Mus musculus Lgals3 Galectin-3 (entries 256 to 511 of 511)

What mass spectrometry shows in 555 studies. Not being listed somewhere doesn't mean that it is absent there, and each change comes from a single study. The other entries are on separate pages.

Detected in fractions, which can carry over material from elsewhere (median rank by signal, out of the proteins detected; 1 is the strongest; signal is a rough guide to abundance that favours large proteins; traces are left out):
- pancreatic cancer cells, culture medium	rank 90 of 2800 (1 study)
- bone marrow neutrophils, neutrophil extracellular traps	rank 120 of 4600 (1 study)
- bone marrow, cytoplasm	rank 160 of 7300 (1 study)
- bone marrow-derived macrophages, extracellular vesicles	rank 59 of 830 (1 study)
- lung, nuclear extract	rank 180 of 7400 (1 study)
- iKras PDAC cells, OOPS organic phase	rank 110 of 2600 (1 study)
- HCA1 hepatocellular carcinoma cells, extracellular vesicles	rank 58 of 560 (1 study)
- bone marrow neutrophils, neutrophil extracellular traps (Mus musculus with SFTS virus)	rank 160 of 4200 (1 study)
- tail tendon, high salt/SDS extract	rank 89 of 1100 (1 study)
- 9091 pancreatic cancer cells, culture medium	rank 140 of 2700 (1 study)
- C2C12 cells, cytoplasm	rank 250 of 6900 (1 study)
- embryonic fibroblasts, culture medium	rank 150 of 2300 (2 studies, 100 to 200)
- E0771 LM2 cells, plasma membrane	rank 180 of 3300 (1 study)
- pancreatic ductal adenocarcinoma cells, integrin adhesion complexes	rank 69 of 420 (1 study)
- liver, extracellular matrix	rank 180 of 2800 (1 study)
- dental epithelium, nucleus	rank 150 of 2000 (1 study)
- RAW264.7 cells, culture medium	rank 91 of 680 (1 study)
- RAW264.7 cells, exosomes	rank 98 of 790 (1 study)
- J774 macrophages, light membranes	rank 210 of 3100 (1 study)
- pancreatic cancer cells, cell surface	rank 120 of 590 (1 study)
- T-cell blasts, exosomes	rank 300 of 3500 (1 study)
- hepatocytes, culture medium	rank 200 of 1400 (1 study)
- RAW264.7 osteoclast-like cells, extracellular vesicles	rank 140 of 610 (1 study)
- mesothelial cells, membranes	rank 450 of 6000 (1 study)
- MC3T3-E1 cells, matrix vesicles	rank 260 of 1600 (1 study)
- C2C12 cells, nucleus	rank 480 of 5800 (1 study)
- cortical cultures, culture medium (Mus musculus with Human alphaherpesvirus 1)	rank 320 of 2600 (1 study)
- COPI vesicles	rank 160 of 560 (1 study)
- K7M2 cells, extracellular vesicles	rank 180 of 700 (1 study)
- Renca cells, extracellular vesicles	rank 200 of 840 (1 study)
- iKras PDAC cells, RNA-bound proteins (OOPS interface)	rank 330 of 2200 (1 study)
- reprogrammed hepatocytes, culture medium	rank 300 of 1700 (1 study)
- lung, insoluble fraction	rank 330 of 2000 (1 study)
- Melan-a cells, culture medium	rank 230 of 850 (1 study)
- RAW264.7 cells, phagosomes	rank 420 of 2800 (1 study)
- hepatic stellate cells, cytosol	rank 480 of 3100 (1 study)
- astrocytes, culture medium	rank 500 of 3400 (1 study)
- lung, soluble fraction	rank 380 of 1900 (1 study)
- kidney, nuclear extract	rank 770 of 7200 (1 study)
- 4T1 cells, extracellular vesicles	rank 300 of 1100 (1 study)
- 8661 pancreatic cancer cells, culture medium	rank 490 of 2600 (1 study)
- primary myoblasts, cytoplasm	rank 590 of 3800 (1 study)
- bone marrow c-Kit+ cells, culture medium	rank 310 of 1000 (1 study)
- hepatic stellate cells, membranes	rank 620 of 3900 (1 study)
- placenta, extracellular vesicles	rank 350 of 1200 (1 study)
- cytotoxic T cells, extracellular vesicles	rank 410 of 1500 (1 study)
- cortical cultures, culture medium	rank 650 of 2500 (1 study)
- embryonic stem cells, nucleus	rank 930 of 4200 (1 study)
- dermal microvascular endothelial cells, extracellular vesicles	rank 980 of 3300 (1 study)
- mesothelial cells, cytosol	rank 1200 of 4200 (1 study)
- stem cells, chromatin	rank 1300 of 4600 (1 study)

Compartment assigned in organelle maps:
- cytoplasm	liver

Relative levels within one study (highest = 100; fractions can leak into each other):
- right atrium 100, left atrium 57, right ventricle 1, left ventricle 1
- lung 100, spleen 14, thymus 4
- tendon 100, muscle-tendon junction 9, skeletal muscle 4
- cultured microglia 100, BV-2 cells 99, microglia 1
- kidney 100, liver 51, brain 36
- large intestine 100, bone marrow 63, lung 26, spleen 22, down to heart 3
- paw skin 100, sciatic nerve 10, dorsal root ganglion 3, dorsal spinal cord 1
- fractions of 4T1 cells: motile vesicles 100, large extracellular vesicles 64, 2800 g pellet 46, small extracellular vesicles 46, down to blebbisomes 34

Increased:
- low-quality vs standard-quality feeder layer, medium at 6 h — conditioned medium of lethally irradiated mouse 3T3-J2 fibroblast feeder cells — 2.4x (n=3)
- obese vs lean mice, ultracentrifugation-isolated AdEVs — adipocyte-derived extracellular vesicles from epididymal white adipose tissue of male C57BL/6J mice, isolated by ultracentrifugation — 5.1x (n=4)
- obese vs lean mice, SEC-isolated AdEVs — adipocyte-derived extracellular vesicles from epididymal white adipose tissue of male C57BL/6J mice, isolated by size-exclusion chromatography — 6.2x (n=4)
- high-fat diet vs normal chow diet — aorta arch of adult male Ldlr-/- mice — 13x (n=5)
- angiotensin II infusion vs saline — aorta segments of adult male Apoe-/- mice — 2.5x (n=48)
- angiotensin II infusion vs saline — aorta segments of adult male Ldlr-/- mice — 3.9x (n=48)
- high-fat diet vs regular chow diet, 3 months — aorta of Ldlr-deficient mice — 9x (n=4)
- high-fat diet vs regular chow diet, 6 months — aorta of Ldlr-deficient mice — 11x (n=4)
- smooth muscle Srf knockout vs Cre-negative control — whole aorta of Srf-floxed mice treated with tamoxifen — 1.8x (n=6)
- angiotensin II infusion vs no angiotensin II, in control mice — whole aorta of Srf-floxed mice treated with tamoxifen — 2.8x (n=6)
- LmnaG609G/G609G progeria (Mmp13+/+) vs wild type — aortic arch of 10-week-old mice (formalin-fixed, paraffin-embedded) — 1.7x (n=5)
- 5 uM corticosterone (24 h) vs medium control — mouse brain endothelial bEnd.3 cells — 2.7x (n=5)
- blastocyst vs full-grown oocyte — blastocysts from C57BL/6J female x PWK/PhJ male mice, cultured in vitro from 8-cell embryos vs full-grown oocytes of C57BL/6J female mice — quantified only in Blastocyst (n=2)
- mTOR inhibitor (5 days) vs normal E4.5 — single pre-implantation mouse embryos — 1.8x (n=4)
- FOXO inhibitor vs none, both with L-carnitine under mTOR inhibitor for 5 days — single pre-implantation mouse embryos — 1.6x (n=5)
- Compound 27 Elovl1 inhibitor (5 days) vs vehicle — cytoplasmic fraction of bone marrow cells from INR leukemic mice co-cultured with bone marrow endothelial cells — 2.6x (n=3)
- Compound 27 Elovl1 inhibitor (7 days) vs vehicle — membrane fraction of bone marrow cells from INR leukemic mice co-cultured with bone marrow endothelial cells — 1.6x (n=3)
- Mtch2 siRNA knockdown vs control siRNA — mitochondria isolated from immortalized mouse brown adipocytes differentiated in culture — 1.6x (n=4)
- high-fat diet vs normal chow diet — interscapular brown adipose tissue of mice — 5.3x (n=4)
- Emc3 knockout vs floxed control — brown adipose tissue of mice — 8.8x (n=3)
- interferon gamma vs untreated — cultured Kras-driven mouse cancer cells (PMXS vector control line) — 1.5x (n=3)
- CD3/CD28 activation for 24 h vs non-stimulated, empty vector — primary CD4+ T cells from mice transduced with an empty vector — 6.2x (n=4)
- CD3/CD28 activation for 48 h vs non-stimulated, empty vector — primary CD4+ T cells from mice transduced with an empty vector — 9.9x (n=4)
- Dot1l knockout vs wild type — mouse CD8 T cells activated and expanded in culture for 8 days — 2.5x (n=4)
- SGC-0946 vs DMSO — mouse CD8 T cells activated and expanded in culture for 8 days — 1.9x (n=4)
- D-alpha-hydroxybutyrate vs control — activated CD8+ T cells isolated from spleen and lymph nodes of mice — 3.8x (n=3)
- CD3/CD28 stimulation for 48 h vs not stimulated, Foxk1 knockout — CD8+ T cells from wild-type mice — 2.3x (n=4)
- DSS colitis day 38 vs healthy — decellularized extracellular matrix of colon from mice — 3.5x (n=5)
- DSS colitis day 80 vs healthy — decellularized extracellular matrix of colon from mice — 3x (n=5)
- epithelial Dhps deletion vs floxed control, both infected with Citrobacter rodentium — isolated colonic epithelial cells of mice — 1.7x (n=3)
- lysolecithin lesion at 7 dpi vs no injection — corpus callosum of mice — quantified only in 7 dpi (n=4)
- lysolecithin lesion at 14 dpi vs no injection — corpus callosum of mice — quantified only in 14 dpi (n=5)
- spared nerve injury vs sham, 10 days after surgery — L3-5 dorsal root ganglia of 4-week-old male mice — 1.8x (n=6)
- spared nerve injury vs sham, 10 days after surgery — L3-5 dorsal root ganglia of 12-week-old male mice — 1.5x (n=6)
- spared nerve injury vs sham, 14 days after surgery — L3-5 dorsal root ganglia of 4-week-old female mice — 2x (n=5)
- spared nerve injury vs sham, 14 days after surgery — L3-5 dorsal root ganglia of 4-week-old male mice — 2x (n=6)
- spared nerve injury vs sham, 14 days after surgery — L3-5 dorsal root ganglia of 12-week-old female mice — 1.6x (n=5)
- Hpb infection (day 14) vs naive, in mast cell ST2 cKO mice — duodenum of adult MCPT5Cre x ST2f/f mast cell ST2 conditional knockout mice — 3.4x (n=4)
- Clpp knockout plus Lonp1 knockdown vs control — immortalized mouse embryonic fibroblasts — 1.9x (n=3)
- 24 h of epiblast-like cell induction vs untreated — mouse embryonic stem cells (E14TG2a) differentiated towards epiblast-like cells — 2x (n=4)
- epiblast-like stem cells (72 h) vs 2iL ground state — mouse E14Tg2a embryonic stem cells — 1.8x (n=3)
- 2iL to serum/LIF for 1 day vs 2iL — mouse E14Tg2a embryonic stem cells — 6.7x (n=3)
- 2iL to serum/LIF for 3 days vs 2iL — mouse E14Tg2a embryonic stem cells — 3.1x (n=3)
- hypoxia (2% O2, 7 days) vs normoxia (20% O2) — mouse E14 embryonic stem cells cultured without feeders — 1.7x (n=2)
- 8 weeks high-fat diet vs 8 weeks regular chow — epididymal visceral white adipose tissue of mice — 3.4x (n=5)
- 4 weeks high-fat diet then 4 weeks chow vs 8 weeks regular chow — epididymal visceral white adipose tissue of mice — 6.8x (n=5)
- Ctu1 knockout vs control, both with 50 nM rapamycin — mouse EPP2 pancreatic cancer cells with doxycycline-induced Cas9 — 2.2x (n=5)
- Elp3 knockout vs control, both with 50 nM rapamycin — mouse EPP2 pancreatic cancer cells with doxycycline-induced Cas9 — 2.1x (n=5)
- 50 nM rapamycin (40 h) vs DMSO in Ctu1 knockout cells — mouse EPP2 pancreatic cancer cells with doxycycline-induced Cas9 — 1.5x (n=5)
- medium from Atg7 knockout adipocytes vs medium from wild type adipocytes, both on high-fat diet — medium conditioned for 24 h by gonadal white adipose tissue adipocytes from high-fat-diet-fed mice — 1.9x (n=4)
- Bud23 knockout (Mck-Cre) vs Cre-negative littermate control — hearts of 26-day-old Bud23 fl/fl mice — 8.2x (n=3)
- Ssbp1 knockout vs control — ultrapure mitochondria isolated from hearts of 11-week-old mice — 4.6x (n=5)
- Ssbp1 knockout vs control — ultrapure mitochondria isolated from hearts of 17-week-old mice — 9.7x (n=5)
- heterozygous Chchd10 mutant knock-in vs wild type — heart tissue of mice — 5.9x (n=4)
- aged (24 months) vs young (2 months) — decellularized extracellular matrix of heart tissue from mice — 1.6x (n=3)
- AAV wild-type Rbm20 vs PBS, in wild-type mice — hearts of mice — 3.4x (n=4)
- pilocarpine-induced status epilepticus vs mock treatment, both 24 h after, diazepam given to both — hippocampus of adult male C57BL/6N mice — 2x (n=4)
- 4-OHT-induced Cdk8 deletion (Cdk8/19 knockout) vs ethanol vehicle — small intestinal organoids from VillinCreER T2 Cdk8 flox/flox Cdk19 knockout mice — 1.8x (n=3)
- unilateral ureteral obstruction vs sham operation — kidney of adult mice — 30x (n=5)
- sepsis-associated acute kidney injury vs sepsis without kidney injury, both 24 h after LPS — kidney of adult male C57BL/6 mice — 1.6x (n=6)
- ischemia-reperfusion injury vs sham, both on control diet — kidney of male mice — 3.4x (n=3)
- ischemia-reperfusion injury vs sham, both on methionine-deprived diet — kidney of male mice — 2.6x (n=3)
- Pkd1nl/nl vs wild type — extracted fraction of kidneys from mice — 4x (n=4)
- liver-specific Uox knockout vs control — kidney of mice with hepatocyte-specific Uox deletion and control mice — 2.1x (n=6)
- old (20 months) vs young (3 months) — left ventricle of male C57BL/6J mice — 3.6x (n=5)
- high-fat diet, L-NAME and chronic hypoxia vs standard chow diet — left ventricle of adult mice — 2.3x (n=5)
- K6W-Ub transgenic vs wild type, at postnatal day 1 — whole lenses of postnatal day 1 C57BL/6J mice — 6.5x (n=3)
- postnatal day 30 vs postnatal day 1, wild type — whole lenses of postnatal day 30 C57BL/6J mice vs whole lenses of postnatal day 1 C57BL/6J mice — 4.5x (n=3)
- AML1-ETO-driven vs MLL-AF9-driven leukemia — leukemia stem cell-enriched GFP+Kit+ bone marrow cells from mice transplanted with LSK cells transduced with an oncogene — 4.2x (n=4)
- CDAHFD vs regular chow — liver of mice — 4.3x (n=6)
- Fbxl4 knockout vs wild type — liver of 1-year-old mice — 1.6x (n=3)
- CCl4 vs olive oil control — liver of male C57BL/6 mice — 5.2x (n=3)
- MYC-driven hepatocellular carcinoma (MYC on) vs normal liver (MYC off) — liver of LAP-tTA/tetO-MYC mice — 4.9x (n=9)
- HPRT1 DsiRNA lipid nanoparticles vs no lipid nanoparticles, wild type — liver of mice — quantified only in WT HPRT1 LNP (n=3)
- hepatocyte Tsc1 knockout with RagA GTP vs wild type — livers of adult female mice after 24 h fasting — 3.6x (n=4)
- advanced NASH (fibrotic) vs normal — liver of mice — 3.4x (n=8)
- high-fat diet vs regular chow diet, 3 months — liver of Ldlr-deficient mice — 6.8x (n=6)
- high-fat diet vs regular chow diet, 6 months — liver of Ldlr-deficient mice — 14x (n=6)
- hepatocyte-specific Atg7 knockout vs control — cytoplasmic fraction of livers from 3-month-old C57BL/6 mice — 5.6x
- hepatocyte Atg7 knockout with p62 S351A vs control — cytoplasmic fraction of livers from 3-month-old C57BL/6 mice — 3.5x
- C26 tumour-bearing cachexia vs PBS control, both vehicle-treated — liver of adult male CD2F1 mice — 1.6x (n=4)
- fast food-mimicking diet vs low-fat diet, both housed at 22 °C for 24 weeks — liver of adult female mice — 2.9x (n=6)
- fast food-mimicking diet vs low-fat diet, both at 22 °C for 16 weeks — liver of adult male mice — 2.7x (n=6)
- fast food-mimicking diet vs low-fat diet, both at 22 °C for 24 weeks — liver of adult male mice — 4.2x (n=6)
- high-fat diet vs normal chow diet — liver of mice — 2.6x (n=8)
- Nedd4-2 conditional knockout vs control, both on vehicle food — lungs of adult mice with doxycycline-inducible Nedd4-2 deletion in lung epithelial cells and littermate controls — 2.3x (n=8)
- LPS plus insulin vs saline control — lung of adult male C57BL/6 mice — 1.6x (n=3)
- bleomycin-induced fibrosis at day 28 vs healthy day 0 — lung tissue of mice — 1.7x (n=4)
- bleomycin vs saline, in Vcan heterozygous mice — lung tissue of mice — 2.3x (n=3)
- bleomycin (21 days) vs PBS, in wild type — lung of adult C57BL/6J mice — 1.4x (n=3)
- 450 mOsm/l medium vs 350 mOsm/l control, both at 37 °C — quiescent primary lung fibroblasts from mice, grown to confluence in culture — 1.4x (n=2)
- IgE and IL-33 vs untreated — cultured primary mouse mast cells — 2.1x (n=4)
- IL-4 and IL-33 vs untreated — cultured primary mouse mast cells — 1.5x (n=4)
- IgE, IL-4 and IL-33 vs untreated — cultured primary mouse mast cells — 2x (n=4)
- day 21 vs day 7 of osteogenic differentiation — matrix vesicles isolated from extracellular matrix of MC3T3-E1 mouse osteoblast cultures — 2.7x (n=3)
- osmotic stress (sucrose 450 mosm/L, 24 h) vs control medium, both mock transfected — mouse embryonic fibroblast (MEF) cells — 2.6x (n=5)
- osmotic stress (sucrose 450 mosm/L, 24 h) vs control medium, both Bpgm knockdown — mouse embryonic fibroblast (MEF) cells — 1.5x (n=5)
- APP NL-G-F knock-in vs wild type, 6 months old — CD11b-positive microglia isolated from cerebrum of mice — 3.7x (n=3)
- APP NL-G-F knock-in vs wild type, 12 months old — CD11b-positive microglia isolated from cerebrum of mice — 8.7x (n=3)
- Cln3Δex7/8 homozygous vs control, at 12 months of age — acutely isolated (CD11b MACS) microglia from mice — 2.8x (n=4)
- human P301L tau AAV vs control AAV, without prior alcohol — FACS-sorted microglia from brains of adult C57BL/6 mice — 2.4x (n=15)
- human P301L tau AAV vs control AAV, both after early-life alcohol exposure — FACS-sorted microglia from brains of adult C57BL/6 mice — 2.2x (n=16)
- 4F mini-oocytes (day 21) vs in vivo fully grown oocytes — oocyte-like cells (mini-oocytes) induced in culture from mouse embryonic stem cells vs fully grown oocytes collected from ovaries of mice — 6.9x (n=3)
- 8F mini-oocytes (day 21) vs in vivo fully grown oocytes — oocyte-like cells (mini-oocytes) induced in culture from mouse embryonic stem cells vs fully grown oocytes collected from ovaries of mice — 24x (n=3)
- rd10 (vehicle-treated) vs normal C57BL/6J — neural retina of mice at postnatal day 18 — quantified only in rd10 vehicle (n=4)
- valinomycin vs vehicle — mouse NIH-3T3 fibroblasts — 1.5x (n=3)
- postnatal day 5 vs day 2 — oocytes isolated from mouse ovaries — quantified only in P5 (n=6)
- postnatal day 10 vs day 5 — oocytes isolated from mouse ovaries — 3.8x (n=6)
- cerulein-induced acute pancreatitis vs sham — pancreas of mice — 9.5x (n=6)
- beta-cell Vps41 knockout vs floxed control — pancreatic islets of female mice — 7.1x (n=3)
- ERK inhibitor (24 h) vs DMSO — primary myoblasts isolated from mouse gastrocnemius muscle and expanded in culture — 1.5x (n=3)
- IFN-γ activation vs resting — phagosomes isolated from RAW264.7 mouse macrophages — 3.7x (n=3)
- Pkp2 conditional knockout vs control — right ventricle of mice — 3.3x (n=5)
- high-fat diet, L-NAME and chronic hypoxia vs standard chow diet — right ventricle of adult mice — 3.1x (n=4)
- chronic hypoxia vs standard chow diet (normoxia) — right ventricle of adult mice — 2.7x (n=4)
- 14-week-old vs 4-week-old females — sciatic nerve of C57BL/6J mice — 2.1x (n=3)
- spared nerve injury vs sham surgery, 14 days after — sciatic nerve of 4-week-old female mice — 2.5x (n=5)
- spared nerve injury vs sham surgery, 14 days after — sciatic nerve of 4-week-old male mice — 3.1x (n=6)
- 4 weeks vs 1 week of age — spleen of C57BL/6J mice — 1.9x (n=10)
- activated (CD11a-positive) vs control (CD11a-negative) CD4+ T cells, in wild-type mice — flow-sorted splenic CD4+ T cells from Plasmodium chabaudi-infected mice at day 6 of infection — 1.8x (n=3)
- smooth muscle-specific LRP1 knockout vs wild type — superior mesenteric artery of 14-week-old mice — 4.1x (n=4)
- human aromatase overexpression (AROM+) vs wild type — testis of 11-month-old male mice — 140x (n=3)
- proximal tubule megalin deletion vs Cre-negative control, before cardiac arrest and CPR — 24 h urine collections from adult LRP2(fl/fl);apoE-Cre mice — 4.8x (n=2)
- high-fat diet vs control diet — visceral white adipose tissue of adult male C57BL/6 mice — 5.5x (n=6)
- high-fat diet in low responders vs control diet — visceral white adipose tissue of adult male C57BL/6 mice — 2.2x (n=6)

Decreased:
- LPS + IL-4 stimulation vs naive — primary B cells from mouse lymph nodes, activated in culture — 4.2x (n=3)
- activated vs naive — primary B cells from mouse lymph nodes — 2.2x (n=3)
- LPS and IL-4 (24 h) vs naive — CD19+ B cells sorted from lymph nodes of adult C57BL/6 mice — 2.2x (n=3)
- TLR9 ligand added vs none, in wild-type B cells stimulated with anti-IgM and anti-CD40 — splenic CD23+ B cells from mice, purified and stimulated in vitro — 1.6x (n=4)
- anti-CD40 (40 h) vs naive — B cells purified from lymph nodes of adult C57BL/6 mice — 2.6x (n=3)
- anti-CD40 + IL-4 (40 h) vs naive — B cells purified from lymph nodes of adult C57BL/6 mice — 3x (n=3)
- anti-IgM + anti-CD40 (40 h) vs naive — B cells purified from lymph nodes of adult C57BL/6 mice — 11x (n=3)
- anti-IgM + anti-CD40 + IL-4 (40 h) vs naive — B cells purified from lymph nodes of adult C57BL/6 mice — 2.9x (n=3)
- anti-IgM + IL-4 (40 h) vs naive — B cells purified from lymph nodes of adult C57BL/6 mice — 3.1x (n=3)
- 5 days after Trypanosoma brucei brucei infection vs before infection, in haptoglobin-knockout mice — blood plasma of haptoglobin-knockout mice — 2.2x (n=4)
- Psme3 siRNA vs control luciferase siRNA — mouse C2C12 myoblast cells — 1.5x (n=2)
- FOXK1 overexpression vs empty vector, both activated with CD3/CD28 for 24 h — primary CD4+ T cells from mice transduced with a Foxk1 vector vs primary CD4+ T cells from mice transduced with an empty vector — 1.8x (n=4)
- FOXK1 overexpression vs empty vector, both activated with CD3/CD28 for 48 h — primary CD4+ T cells from mice transduced with a Foxk1 vector vs primary CD4+ T cells from mice transduced with an empty vector — 2.9x (n=4)
- CpG ODN 1668 vs vehicle control — CD8+ T cells from mouse spleen expanded ex vivo — 4.2x (n=5)
- wild-type C. rodentium-attached cells (6 dpi) vs uninfected — EpCAM+ colonic epithelial cells sorted from distal colon of C57BL/6 mice — 2.3x (n=3)
- CRM12 C. rodentium-attached cells (6 dpi) vs uninfected — EpCAM+ colonic epithelial cells sorted from distal colon of C57BL/6 mice — 2.3x (n=3)
- C. rodentium-attached vs non-attached cells, CRM12 infection at 6 dpi — EpCAM+ colonic epithelial cells sorted from distal colon of C57BL/6 mice — 1.5x (n=3)
- EGF + bFGF vs bFGF alone (10-day culture) — astrocytes cultured from postnatal cerebral cortex of C57BL/6J mice — 1.9x (n=4)
- Usp30 knockout vs wild type, IL-2 maintained — in vitro activated cytotoxic T lymphocytes from mouse, maintained in IL-2 — 1.7x (n=4)
- Usp30 knockout vs wild type, both restimulated with anti-CD3 for 4.5 h — in vitro activated cytotoxic T lymphocytes from mouse, maintained in IL-2 — 1.5x (n=4)
- oxaliplatin (50 uM, 48 h) vs vehicle — cultured dorsal root ganglion explants of adult wild-type mice — 4.2x (n=4)
- oxaliplatin (25 uM, 48 h) vs vehicle — cultured dorsal root ganglion explants of adult wild-type mice — 2.7x (n=4)
- CYLD-deficient vs wild-type, day 3 of reprogramming — mouse embryonic fibroblasts and early iPSC colonies during reprogramming with Yamanaka factors — 2.2x (n=3)
- CYLD-deficient vs wild-type, day 4 of reprogramming — mouse embryonic fibroblasts and early iPSC colonies during reprogramming with Yamanaka factors — 4x (n=3)
- day 3 vs day 0 of reprogramming, wild-type — mouse embryonic fibroblasts and early iPSC colonies during reprogramming with Yamanaka factors — 2.4x (n=3)
- day 3 vs day 0 of reprogramming, CYLD-deficient — mouse embryonic fibroblasts and early iPSC colonies during reprogramming with Yamanaka factors — 2.7x (n=3)
- 72 h of epiblast-like cell induction vs untreated — mouse embryonic stem cells (E14TG2a) differentiated towards epiblast-like cells — 3.3x (n=4)
- epiblast-like cells (48 h differentiation) vs naive embryonic stem cells, both wild type — epiblast-like cells differentiated for 48 h from mouse J1 embryonic stem cells vs naive mouse J1 embryonic stem cells cultured in 2i/LIF — 3.9x (n=3)
- 72 h vs 0 h — mouse embryonic stem cell-derived gastruloids — 2.7x (n=3)
- 96 h vs 0 h — mouse embryonic stem cell-derived gastruloids — quantified only in 0 h (n=3)
- 120 h vs 0 h — mouse embryonic stem cell-derived gastruloids — quantified only in 0 h (n=3)
- 48 h vs 0 h — mouse embryonic stem cell-derived gastruloids — 1.8x (n=3)
- TGFB1 vs untreated, in wild-type hepatocytes — conditioned medium (secretome) of cultured wild-type mouse hepatocytes — 2.5x (n=4)
- Lrrc58 siRNA B vs scramble siRNA — primary hepatocytes isolated from mouse liver, cultured — 1.3x (n=5)
- Kras G12D induction (doxycycline 24 h) vs uninduced — RNA-crosslinked protein interface fraction (OOPS) of mouse iKras pancreatic ductal adenocarcinoma cells — 1.8x (n=6)
- Kdm5b knockout pool vs wild type, both with 50 mM ethanol for 24 h — immortalized adult-derived mouse microglial (IMG) cells — 1.5x (n=3)
- LPS (6 h) vs untreated — immortalized mouse macrophages (wild type) — 2.1x (n=3)
- LPS (24 h) vs untreated — immortalized mouse macrophages (wild type) — 2.3x (n=3)
- LPS (6 h) vs untreated, in MARCKS knockout cells — immortalized mouse macrophages with CRISPR MARCKS knockout — 2.1x (n=3)
- LPS (24 h) vs untreated, in MARCKS knockout cells — immortalized mouse macrophages with CRISPR MARCKS knockout — 2.8x (n=3)
- wild-type Citrobacter rodentium infection vs uninfected — intestinal epithelial cells isolated from the colon of mice — 1.8x (n=2)
- Slc33a1 knockout with empty vector vs Slc33a1 cDNA add-back — Slc33a1 knockout KPK mouse lung cancer cells — 1.3x (n=3)
- NPLC0393 vs no NPLC0393, both with CCl4 — liver of male C57BL/6 mice — 3x (n=3)
- 4 weeks vs 1 week of age — liver of C57BL/6J mice — 2x (n=10)
- pirfenidone vs vehicle in Nedd4-2 conditional knockout mice — lungs of adult mice with doxycycline-inducible Nedd4-2 deletion in lung epithelial cells and littermate controls — 2x (n=8)
- tirapazamine-resistant subline (kept in 5 µM tirapazamine) vs parental line — mouse MH22a hepatoma cells — 1.4x (n=3)
- monocytic MDSC vs TAM — purified monocytic myeloid-derived suppressor cells differentiated ex vivo from bone marrow of C57BL/6 mice vs ex vivo differentiated bone marrow-derived myeloid cells of C57BL/6 mice cultured in B16F0-MCSF conditioned medium — 2x (n=3)
- skin incision vs sham — skin of mice — 1.8x (n=3)
- zygotene vs leptotene spermatocytes — sorted male germ cells from mouse testis — 5.2x (n=3)
- corneal abrasion (18 h) vs basal, in Pax6+/+ mice — tears of adult female mice — 1.6x (n=5)

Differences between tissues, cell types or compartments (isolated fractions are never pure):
- big EVs vs small EVs — Mus musculus 4T1 cells — 3x lower (n=3)
- MoVes vs small EVs — extracellular vesicles from mouse 4T1 breast cancer cells — 2.4x higher (n=3)
- isolated brain endothelial cells vs full brain tissue — Mus musculus — 2.9x higher (n=4)
- dorsal spinal cord vs dorsal root ganglia — Mus musculus — 3x lower (n=6)
- kidney vs brain — Mus musculus — 2.7x higher (n=2)
- kidney vs liver, ZT4 — Mus musculus nuclear extract — 6x higher (n=3)
- kidney vs liver, ZT7 — Mus musculus nuclear extract — 4.8x higher (n=3)
- left atrium vs left ventricle — heart tissue of mice — 230x higher (n=3)
- Lgr5-high cells vs Lgr5-low cells — Mus musculus — 4.7x lower (n=12)
- liver vs brain — Mus musculus — 1.4x higher (n=2)
- lung vs liver, ZT7 — Mus musculus nuclear extract — 30x higher (n=3)
- lung vs liver, ZT10 — Mus musculus nuclear extract — 8.2x higher (n=3)
- pDC vs cDC1 — Mus musculus — 8.1x lower (n=4)
- right atrium vs right ventricle — heart tissue of mice — 300x higher (n=3)
- exosomes vs parental cell lysate — Mus musculus T-cell blasts — 2.2x lower (n=3)
- TIS vs parental cell lysate — Mus musculus T-cell blasts — 6.8x lower (n=3)
- exosomes vs parental cell lysate — Mus musculus T-cell blasts — 2.6x higher (n=3)
- CD8+ vs CD4+ T-cell blast lysate — Mus musculus T-cell blasts — 4.6x higher (n=3)
- tendon vs central muscle — soleus muscle of mice, dissected into parts — 23x higher (n=4)
- tendon vs muscle-tendon junction — soleus muscle of mice, dissected into parts — 10x higher (n=4)
- thymus vs spleen — Mus musculus — 4.1x lower (n=3)